Small molecules in blood serum of adolescents from Ecuadorian floricultural communities (reversed-phase, negative mode)

Blood serum came from 12- to 17-year-olds enrolled in a cohort in flower-growing communities of Pedro Moncayo County, Ecuador, where exposure to pesticides and PFAS is being related to behaviour and hormone levels. Extracts were analysed by untargeted high-resolution mass spectrometry with reversed-phase chromatography in negative ion mode, which suits acidic compounds such as fatty acids and organic acids.

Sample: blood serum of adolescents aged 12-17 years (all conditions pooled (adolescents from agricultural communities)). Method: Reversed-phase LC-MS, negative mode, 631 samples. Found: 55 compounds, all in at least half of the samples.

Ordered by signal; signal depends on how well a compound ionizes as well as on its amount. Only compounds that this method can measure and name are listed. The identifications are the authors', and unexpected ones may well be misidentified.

* Palmitic acid
* Stearic acid
* Uric acid
* Phenylalanine
* Glutamine
* Heptadecanoic acid
* Histidine
* Tyrosine
* Proline
* Hippuric acid	detected in 625 of 631
* Creatinine
* Benzoic acid	detected in 598 of 631
* Suberic acid
* Azelaic acid	detected in 630 of 631
* Pimelic acid
* Gluconic acid
* Methionine	detected in 629 of 631
* Cinnamic acid
* 3-Methyldioxyindole	detected in 615 of 631
* Citrulline	detected in 629 of 631
* Aspartic acid	detected in 630 of 631
* Glyceric acid	detected in 629 of 631
* N-Acetylaspartic acid
* Arachidic acid	detected in 607 of 631
* 4-Acetamidobutanoic acid	detected in 630 of 631
* Ureidopropionic acid	detected in 627 of 631
* 3-Hydroxybenzyl alcohol	detected in 608 of 631
* trans-Aconitic acid	detected in 525 of 631
* Acetylglycine
* 5-Hydroxytryptophan	detected in 630 of 631
* Uracil	detected in 620 of 631
* Serine
* Indoleacetic acid	detected in 629 of 631
* 5-Hydroxyindoleacetic acid
* 3-(2-Hydroxyphenyl)propanoic acid
* Aminoadipic acid
* Imidazoleacetic acid	detected in 626 of 631
* Adenine	detected in 629 of 631
* Mevalonic acid	detected in 612 of 631
* N-Acetylleucine
* Cystine	detected in 624 of 631
* Xanthine	detected in 625 of 631
* Pyridoxal	detected in 630 of 631
* Caffeic acid	detected in 628 of 631
* 2-Oxoglutaric acid	detected in 614 of 631
* Pantothenic acid	detected in 630 of 631
* Pyridoxine
* N-Acetylglutamic acid	detected in 607 of 631
* N-Formylmethionine	detected in 626 of 631
* 1-Methyladenosine	detected in 538 of 631
* Adenosine	detected in 566 of 631
* N-Acetyllysine	detected in 576 of 631
* 3-Mercaptopyruvic acid	detected in 490 of 631
* Indole-3-acetamide	detected in 615 of 631
* N-Acetylmethionine	detected in 476 of 631

Long-chain saturated fatty acids, led by palmitic and stearic acid, dominate together with uric acid, consistent with negative-mode detection of serum acids. Medium-chain dicarboxylic acids (pimelic, suberic, azelaic) appear, which arise from omega-oxidation of fatty acids, and several compounds such as hippuric, indoleacetic and benzoic acid reflect diet and gut microbial metabolism. Identities rest on accurate mass and may include isomers.